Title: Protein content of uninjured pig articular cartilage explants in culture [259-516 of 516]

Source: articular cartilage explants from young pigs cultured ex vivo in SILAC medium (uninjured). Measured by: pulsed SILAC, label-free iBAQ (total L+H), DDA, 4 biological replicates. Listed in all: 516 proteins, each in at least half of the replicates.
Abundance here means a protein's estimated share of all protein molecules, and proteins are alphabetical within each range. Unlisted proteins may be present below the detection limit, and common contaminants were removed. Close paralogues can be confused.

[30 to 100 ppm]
{"gene": "AK1", "description": "Adenylate kinase isoenzyme 1"}
{"gene": "ALDOC", "description": "Fructose-bisphosphate aldolase"}
{"gene": "ANXA11", "description": "Annexin"}
{"gene": "ASPH", "description": "Aspartate beta-hydroxylase"}
{"gene": "ATP5F1B", "description": "ATP synthase subunit beta"}
{"gene": "CCL16", "description": "C-C motif chemokine"}
{"gene": "CLIC1", "description": "Chloride intracellular channel protein"}
{"gene": "CLIC4", "description": "Chloride intracellular channel protein"}
{"gene": "CNPY4", "description": "Canopy FGF signaling regulator 4"}
{"gene": "COPZ2", "description": "Coatomer subunit zeta"}
{"gene": "CRYL1", "description": "Lambda-crystallin homolog"}
{"gene": "DCXR", "description": "Dicarbonyl and L-xylulose reductase"}
{"gene": "DPYSL2", "description": "Dihydropyrimidinase-related protein 2"}
{"gene": "EEF1D", "description": "Uncharacterized protein"}
{"gene": "EIF4A2", "description": "RNA helicase"}
{"gene": "EMILIN1", "description": "Elastin microfibril interfacer 1"}
{"gene": "FBN1", "description": "Fibrillin-1"}
{"gene": "FKBP10", "description": "Peptidylprolyl isomerase"}
{"gene": "FLNB", "description": "Filamin B"}
{"gene": "GANAB", "description": "Neutral alpha-glucosidase AB"}
{"gene": "GFPT2", "description": "Glutamine--fructose-6-phosphate transaminase (isomerizing)"}
{"gene": "GLO1", "description": "Lactoylglutathione lyase"}
{"gene": "GPI", "description": "Glucose-6-phosphate isomerase"}
{"gene": "HNRNPA1", "description": "Helix-destabilizing protein"}
{"gene": "HNRNPA3", "description": "Heterogeneous nuclear ribonucleoprotein A3 isoform a"}
{"gene": "HNRNPC", "description": "RRM domain-containing protein"}
{"gene": "HNRNPK", "description": "Heterogeneous nuclear ribonucleoprotein K"}
{"gene": "IL17B", "description": "Interleukin 17B"}
{"gene": "LMAN1", "description": "Lectin, mannose binding 1"}
{"gene": "LOX", "description": "Protein-lysine 6-oxidase"}
{"gene": "LPL", "description": "Lipoprotein lipase"}
{"gene": "LRRC59", "description": "Leucine rich repeat containing 59"}
{"gene": "MACROH2A1", "description": "Core histone macro-H2A"}
{"gene": "ME1", "description": "NADP-dependent malic enzyme"}
{"gene": "MMP2", "description": "72 kDa gelatinase"}
{"gene": "NPM1", "description": "Nucleophosmin"}
{"gene": "PCBP1", "description": "Uncharacterized protein"}
{"gene": "PGM1", "description": "Phosphoglucomutase 1"}
{"gene": "PHGDH", "description": "D-3-phosphoglycerate dehydrogenase"}
{"gene": "PPA1", "description": "Inorganic diphosphatase"}
{"gene": "PRKCSH", "description": "Glucosidase 2 subunit beta"}
{"gene": "PSMA5", "description": "Proteasome subunit alpha type-5"}
{"gene": "PTN", "description": "Pleiotrophin"}
{"gene": "PXYLP1", "description": "2-phosphoxylose phosphatase 1"}
{"gene": "RAB5A", "description": "Ras-related protein Rab-5A"}
{"gene": "RAB7A", "description": "RAB7A, member RAS oncogene family"}
{"gene": "RPL10A", "description": "Large ribosomal subunit protein uL1"}
{"gene": "RPL3", "description": "60S ribosomal protein L3"}
{"gene": "RPLP1", "description": "60S acidic ribosomal protein P1"}
{"gene": "RPS13", "description": "Small ribosomal subunit protein uS15"}
{"gene": "SET", "description": "Uncharacterized protein"}
{"gene": "SLPI", "description": "Antileukoproteinase"}
{"gene": "SPR", "description": "Sepiapterin reductase"}
{"gene": "TIMP3", "description": "Metalloproteinase inhibitor 3"}
{"gene": "TMED10", "description": "Transmembrane emp24 domain-containing protein 10"}
{"gene": "TPT1", "description": "Translationally-controlled tumor protein"}
{"gene": "UBA1", "description": "Ubiquitin-activating enzyme E1"}
{"gene": "VCP", "description": "Transitional endoplasmic reticulum ATPase"}
{"gene": "VDAC1", "description": "Non-selective voltage-gated ion channel VDAC1"}
{"gene": "YBX3", "description": "Y-box binding protein 3"}

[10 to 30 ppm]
{"gene": "A0A287AW71", "description": "60S ribosomal protein L9"}
{"gene": "A0A5G2R4D9", "description": "Glutathione transferase"}
{"gene": "ACLY", "description": "ATP-citrate synthase"}
{"gene": "ACTN1", "description": "Uncharacterized protein"}
{"gene": "ADH5", "description": "S-(hydroxymethyl)glutathione dehydrogenase"}
{"gene": "AHNAK", "description": "AHNAK nucleoprotein"}
{"gene": "AKR1A1", "description": "Aldo-keto reductase family 1 member A1"}
{"gene": "AKR1B1", "description": "Aldo-keto reductase family 1 member B1"}
{"gene": "ALDH7A1", "description": "Aldehyde dehydrogenase 7 family member A1"}
{"gene": "APMAP", "description": "Adipocyte plasma membrane-associated protein"}
{"gene": "ARCN1", "description": "Coatomer subunit delta"}
{"gene": "ARL3", "description": "ADP-ribosylation factor-like protein 3"}
{"gene": "ATP1A1", "description": "Sodium/potassium-transporting ATPase subunit alpha-1"}
{"gene": "ATP2A2/ATP2A3", "description": "Sarcoplasmic/endoplasmic reticulum calcium ATPase 2"}
{"gene": "BCAT1", "description": "Branched-chain-amino-acid aminotransferase"}
{"gene": "BDH2", "description": "3-hydroxybutyrate dehydrogenase 2"}
{"gene": "CAPZB", "description": "F-actin-capping protein subunit beta"}
{"gene": "CCN2", "description": "CCN family member 2"}
{"gene": "CCT3", "description": "T-complex protein 1 subunit gamma"}
{"gene": "CCT4", "description": "T-complex protein 1 subunit delta"}
{"gene": "CCT5", "description": "Chaperonin containing TCP1 subunit 5"}
{"gene": "CCT8", "description": "CCT-theta"}
{"gene": "CHRDL1", "description": "Chordin like 1"}
{"gene": "CLEC11A", "description": "C-type lectin domain containing 11A"}
{"gene": "CLTC", "description": "Clathrin heavy chain"}
{"gene": "COL5A1", "description": "Collagen type V alpha 1 chain"}
{"gene": "COPA", "description": "Coatomer subunit alpha"}
{"gene": "COPB1", "description": "Coatomer subunit beta"}
{"gene": "COPB2", "description": "Coatomer subunit beta"}
{"gene": "CPNE3", "description": "Copine 3"}
{"gene": "CRISPLD1", "description": "Cysteine rich secretory protein LCCL domain containing 1"}
{"gene": "CRTAP", "description": "Cartilage-associated protein"}
{"gene": "CSPG4", "description": "Chondroitin sulfate proteoglycan 4"}
{"gene": "DDX17", "description": "RNA helicase"}
{"gene": "DDX39B", "description": "Spliceosome RNA helicase DDX39B"}
{"gene": "DHX9", "description": "RNA helicase"}
{"gene": "EIF2S1", "description": "Eukaryotic translation initiation factor 2 subunit 1"}
{"gene": "EIF2S2", "description": "Eukaryotic translation initiation factor 2 subunit beta"}
{"gene": "ENPP1", "description": "Ectonucleotide pyrophosphatase/phosphodiesterase 1"}
{"gene": "ERO1A", "description": "ERO1-like protein alpha"}
{"gene": "FHL1", "description": "Four and a half LIM domains 1"}
{"gene": "GALK1", "description": "Galactokinase"}
{"gene": "GARS1", "description": "Diadenosine tetraphosphate synthetase"}
{"gene": "GDI1", "description": "Rab GDP dissociation inhibitor"}
{"gene": "GNAI2", "description": "G protein subunit alpha i2"}
{"gene": "GNB1", "description": "G protein subunit beta 1"}
{"gene": "GPX7", "description": "Glutathione peroxidase"}
{"gene": "HNRNPH1", "description": "Heterogeneous nuclear ribonucleoprotein H1"}
{"gene": "IDH1", "description": "Isocitrate dehydrogenase"}
{"gene": "IKBIP", "description": "Uncharacterized protein"}
{"gene": "IQGAP1", "description": "Uncharacterized protein"}
{"gene": "LMNB1", "description": "Lamin B1"}
{"gene": "LOC110255312", "description": "IF rod domain-containing protein"}
{"gene": "MDH2", "description": "Malate dehydrogenase, mitochondrial"}
{"gene": "MIF", "description": "Macrophage migration inhibitory factor"}
{"gene": "NARS1", "description": "Asparagine--tRNA ligase"}
{"gene": "NONO", "description": "Non-POU domain containing octamer binding"}
{"gene": "NUCB1", "description": "Nucleobindin-1"}
{"gene": "OLA1", "description": "Obg like ATPase 1"}
{"gene": "PA2G4", "description": "Uncharacterized protein"}
{"gene": "PABPC1", "description": "Polyadenylate-binding protein"}
{"gene": "PAPSS1", "description": "3-phosphoadenosine-5-phosphosulfate synthase"}
{"gene": "PFKM", "description": "ATP-dependent 6-phosphofructokinase, muscle type"}
{"gene": "PGM3", "description": "Phosphoacetylglucosamine mutase"}
{"gene": "PLOD1", "description": "Procollagen-lysine 5-dioxygenase"}
{"gene": "PPIC", "description": "Peptidyl-prolyl cis-trans isomerase"}
{"gene": "PTBP1", "description": "Polypyrimidine tract-binding protein 1"}
{"gene": "QDPR", "description": "Dihydropteridine reductase"}
{"gene": "RBMX", "description": "RRM domain-containing protein"}
{"gene": "RNH1", "description": "Ribonuclease inhibitor"}
{"gene": "RPS24", "description": "40S ribosomal protein S24"}
{"gene": "RRBP1", "description": "Ribosome binding protein 1"}
{"gene": "SEC13", "description": "GATOR complex protein SEC13"}
{"gene": "SEPTIN7", "description": "Septin-7"}
{"gene": "SFPQ", "description": "Splicing factor proline and glutamine rich"}
{"gene": "SLC25A6", "description": "ADP/ATP translocase 3"}
{"gene": "SMPD3", "description": "Sphingomyelin phosphodiesterase"}
{"gene": "SND1", "description": "Staphylococcal nuclease domain-containing protein"}
{"gene": "SOD1", "description": "Superoxide dismutase [Cu-Zn]"}
{"gene": "SRSF1", "description": "Serine/arginine-rich splicing factor 1"}
{"gene": "STK26", "description": "Serine/threonine kinase 26"}
{"gene": "SUN2", "description": "Sad1 and UNC84 domain containing 2"}
{"gene": "TALDO1", "description": "Transaldolase"}
{"gene": "THBS4", "description": "Thrombospondin 4"}
{"gene": "TKT", "description": "Transketolase"}
{"gene": "TMED2", "description": "GOLD domain-containing protein"}
{"gene": "TMED4", "description": "Transmembrane p24 trafficking protein 4"}
{"gene": "TXNDC5", "description": "Thioredoxin domain containing 5"}
{"gene": "VAT1", "description": "Synaptic vesicle membrane protein VAT-1 homolog"}

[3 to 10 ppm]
{"gene": "AEBP1", "description": "AE binding protein 1"}
{"gene": "ALDH9A1", "description": "4-trimethylaminobutyraldehyde dehydrogenase"}
{"gene": "AP2B1", "description": "AP complex subunit beta"}
{"gene": "C3", "description": "Complement C3"}
{"gene": "CAND1", "description": "Cullin associated and neddylation dissociated 1"}
{"gene": "CCT2", "description": "CCT-beta"}
{"gene": "CCT6A", "description": "Uncharacterized protein"}
{"gene": "CD109", "description": "CD109 molecule"}
{"gene": "CLTA", "description": "Clathrin light chain"}
{"gene": "COL15A1", "description": "Collagen type XV alpha 1 chain"}
{"gene": "COL18A1", "description": "Collagen type XVIII alpha 1 chain"}
{"gene": "COL27A1", "description": "Collagen type XXVII alpha 1 chain"}
{"gene": "COL4A2", "description": "Collagen type IV alpha 2 chain"}
{"gene": "CPXM1", "description": "Carboxypeptidase X, M14 family member 1"}
{"gene": "CTSD", "description": "Cathepsin D"}
{"gene": "DARS1", "description": "Aspartate--tRNA ligase, cytoplasmic"}
{"gene": "DDX1", "description": "ATP-dependent RNA helicase DDX1"}
{"gene": "EIF3F", "description": "Eukaryotic translation initiation factor 3 subunit F"}
{"gene": "EPRS1", "description": "Glutamyl-tRNA synthetase"}
{"gene": "FASN", "description": "Beta-ketoacyl-[acyl-carrier-protein] synthase I"}
{"gene": "FBLL1", "description": "rRNA/tRNA 2-O-methyltransferase fibrillarin-like protein 1"}
{"gene": "GLG1", "description": "Golgi apparatus protein 1"}
{"gene": "GNAS", "description": "Guanine nucleotide-binding protein G(s) subunit alpha"}
{"gene": "GPC1", "description": "Glypican-1"}
{"gene": "HNRNPF", "description": "Heterogeneous nuclear ribonucleoprotein F"}
{"gene": "HNRNPM", "description": "Heterogeneous nuclear ribonucleoprotein M"}
{"gene": "HS3ST6", "description": "Sulfotransferase"}
{"gene": "ILF3", "description": "Interleukin enhancer binding factor 3"}
{"gene": "KPNB1", "description": "Importin subunit beta-1"}
{"gene": "LAMC1", "description": "Laminin subunit gamma 1"}
{"gene": "LMNB2", "description": "Lamin B2"}
{"gene": "LOC102164346", "description": "FAM75 domain-containing protein"}
{"gene": "LOC396684", "description": "SERPIN domain-containing protein"}
{"gene": "MYH10", "description": "Myosin motor domain-containing protein"}
{"gene": "NAGA", "description": "Alpha-galactosidase"}
{"gene": "NANS", "description": "AFP-like domain-containing protein"}
{"gene": "NAP1L1", "description": "Nucleosome assembly protein 1 like 1"}
{"gene": "NBEAL1", "description": "Uncharacterized protein"}
{"gene": "NIBAN2", "description": "Niban apoptosis regulator 2"}
{"gene": "NPEPPS", "description": "Aminopeptidase"}
{"gene": "NRBP1", "description": "Nuclear receptor binding protein 1"}
{"gene": "PDGFRL", "description": "Platelet-derived growth factor receptor-like protein"}
{"gene": "PDXK", "description": "Pyridoxal kinase"}
{"gene": "PFKL", "description": "6-phosphofructokinase"}
{"gene": "PGD", "description": "6-phosphogluconate dehydrogenase, decarboxylating"}
{"gene": "PHB", "description": "Prohibitin"}
{"gene": "PRDX3", "description": "Peroxiredoxin 3"}
{"gene": "PSAP", "description": "Prosaposin"}
{"gene": "PSMC5", "description": "26S proteasome regulatory subunit 8"}
{"gene": "PSMD13", "description": "26S proteasome non-ATPase regulatory subunit 13"}
{"gene": "PSMD2", "description": "26S proteasome non-ATPase regulatory subunit 2"}
{"gene": "PSMD3", "description": "26S proteasome non-ATPase regulatory subunit 3"}
{"gene": "PSMD5", "description": "26S proteasome non-ATPase regulatory subunit 5"}
{"gene": "PSME1", "description": "Proteasome activator complex subunit 1"}
{"gene": "PTGIS", "description": "Prostacyclin synthase"}
{"gene": "PYGL", "description": "Alpha-1,4 glucan phosphorylase"}
{"gene": "RDX", "description": "Radixin"}
{"gene": "RPS5", "description": "Ribosomal protein S5"}
{"gene": "RTCB", "description": "RNA-splicing ligase RtcB homolog"}
{"gene": "SEC23A", "description": "Protein transport protein SEC23"}
{"gene": "SEC24D", "description": "SEC24 homolog D, COPII coat complex component"}
{"gene": "SEC31A", "description": "SEC31 homolog A, COPII coat complex component"}
{"gene": "SEPTIN9", "description": "Septin 9"}
{"gene": "SRM", "description": "Spermidine synthase"}
{"gene": "SYNCRIP", "description": "Uncharacterized protein"}
{"gene": "TBL2", "description": "Transducin beta like 2"}
{"gene": "TCP1", "description": "CCT-alpha"}
{"gene": "TGM2", "description": "Transglutaminase 2"}
{"gene": "TKFC", "description": "Triokinase/FMN cyclase"}
{"gene": "TTLL12", "description": "Tubulin tyrosine ligase like 12"}
{"gene": "USO1", "description": "General vesicular transport factor p115"}
{"gene": "VWA1", "description": "von Willebrand factor A domain containing 1"}

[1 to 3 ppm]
{"gene": "AARS1", "protein": "Alanine--tRNA ligase"}
{"gene": "COL5A2", "protein": "Collagen alpha-2(V) chain preproprotein"}
{"gene": "COLGALT1", "protein": "Glycosyltransferase 25 domain containing 1"}
{"gene": "ELAVL1", "protein": "ELAV-like protein"}
{"gene": "EPHX1", "protein": "Epoxide hydrolase 1"}
{"gene": "F13A1", "protein": "Coagulation factor XIII A chain"}
{"gene": "F2", "protein": "Prothrombin"}
{"gene": "FBLN1", "protein": "Fibulin-1"}
{"gene": "FLNA", "protein": "Filamin A"}
{"gene": "HNRNPH3", "protein": "Heterogeneous nuclear ribonucleoprotein H3"}
{"gene": "LAMB2", "protein": "Laminin subunit beta 2"}
{"gene": "LTA4H", "protein": "Leukotriene A(4) hydrolase"}
{"gene": "LTBP1", "protein": "Latent transforming growth factor beta binding protein 1"}
{"gene": "MATR3", "protein": "Uncharacterized protein"}
{"gene": "MYH11", "protein": "Myosin-11"}
{"gene": "MYH14", "protein": "Myosin heavy chain 14"}
{"gene": "NID1", "protein": "Nidogen 1"}
{"gene": "PLS3", "protein": "Plastin 3"}
{"gene": "PSMC3", "protein": "AAA domain-containing protein"}
{"gene": "PSMD11", "protein": "Proteasome 26S subunit, non-ATPase 11"}
{"gene": "SCFD1", "protein": "Sec1 family domain containing 1"}
{"gene": "SNX1", "protein": "PX domain-containing protein"}
{"gene": "TTLL6", "protein": "Tubulin tyrosine ligase like 6"}
{"gene": "USP5", "protein": "Ubiquitin carboxyl-terminal hydrolase"}
{"gene": "UXS1", "protein": "UDP-glucuronate decarboxylase 1"}
{"gene": "YWHAB", "protein": "Tyrosine 3-monooxygenase/tryptophan 5-monooxygenase activation protein beta"}

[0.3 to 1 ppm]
{"gene_name": "ALDH18A1", "description": "Delta-1-pyrroline-5-carboxylate synthase"}
{"gene_name": "CFB", "description": "Complement factor B"}
{"gene_name": "COPG1", "description": "Coatomer subunit gamma"}
{"gene_name": "DYNC1H1", "description": "Uncharacterized protein"}
{"gene_name": "EIF4G1", "description": "Eukaryotic translation initiation factor 4 gamma 1"}
{"gene_name": "MPRIP", "description": "Myosin phosphatase Rho interacting protein"}
{"gene_name": "P3H3", "description": "Procollagen-proline 3-dioxygenase"}
{"gene_name": "PLEC", "description": "Plectin"}
{"gene_name": "PTK2", "description": "Non-specific protein-tyrosine kinase"}
{"gene_name": "TLN1", "description": "Talin 1"}

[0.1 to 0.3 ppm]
{"gene_name": "RYR3", "description": "Uncharacterized protein"}